## PPP3CB (Serine/threonine-protein phosphatase), Bos taurus [A0A3Q1N325]

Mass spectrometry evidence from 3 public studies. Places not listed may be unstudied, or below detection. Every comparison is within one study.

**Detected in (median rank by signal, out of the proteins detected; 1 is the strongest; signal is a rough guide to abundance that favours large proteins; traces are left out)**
  submandibular gland [#1000 of 3100 (1 study)]
  cerebral cortex [#700 of 1200 (1 study)]
  arcuate nucleus [#2300 of 4300 (1 study)]